**Homo sapiens IQCH IQ domain-containing protein H**

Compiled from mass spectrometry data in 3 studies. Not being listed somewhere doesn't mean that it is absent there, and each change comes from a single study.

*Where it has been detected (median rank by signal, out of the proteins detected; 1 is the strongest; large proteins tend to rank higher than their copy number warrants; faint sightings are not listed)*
  sperm: rank 3500 of 6800 (2 studies, 2800 to 4200)

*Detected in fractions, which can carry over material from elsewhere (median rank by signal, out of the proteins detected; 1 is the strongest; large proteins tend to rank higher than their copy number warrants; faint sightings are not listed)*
  T47D cells, mitochondria: rank 170 of 2100 (1 study)

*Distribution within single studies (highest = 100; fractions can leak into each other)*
  T47D cells mitochondria 100, MDA-MB-231 cells mitochondria 13, MCF-12F cells mitochondria 2